Arabidopsis thaliana rpl36 (Large ribosomal subunit protein bL36c) [P62117]

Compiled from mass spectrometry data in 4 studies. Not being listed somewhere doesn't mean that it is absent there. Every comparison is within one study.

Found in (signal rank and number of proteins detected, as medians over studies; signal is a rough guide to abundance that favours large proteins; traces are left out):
- whole plant | rank 2700 of 7700 (2 studies, 1200 to 4200)

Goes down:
- pNHP1 line vs wild type — leaves of 28-day-old Arabidopsis thaliana plants — 1.6-fold (n=3)
- pNHP2 line vs wild type — leaves of 28-day-old Arabidopsis thaliana plants — 1.8-fold (n=3)
- nitrogen starvation vs control with nitrogen — Arabidopsis thaliana Col-0 plants — 2.3-fold (n=4)
- nitrogen starvation vs control with nitrogen, in atg5 knockout — Arabidopsis thaliana plants — 3.5-fold (n=4)
- nitrogen starvation vs control with nitrogen, in atg7 knockout — Arabidopsis thaliana plants — 5.6-fold (n=4)
- nitrogen starvation vs control with nitrogen, in atg8 nine-gene mutant — Arabidopsis thaliana plants — 3.1-fold (n=4)

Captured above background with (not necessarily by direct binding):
- K48-linked tetraubiquitin pull-down vs monoubiquitin — pull-downs from leaves of four-week-old Arabidopsis thaliana plants 24 h after spraying with 0.5 mM salicylic acid — quantified only in K48 chains (n=3)
- M1-linked tetraubiquitin pull-down vs monoubiquitin — pull-downs from leaves of four-week-old Arabidopsis thaliana plants 24 h after spraying with 0.5 mM salicylic acid — quantified only in M1 chains (n=3)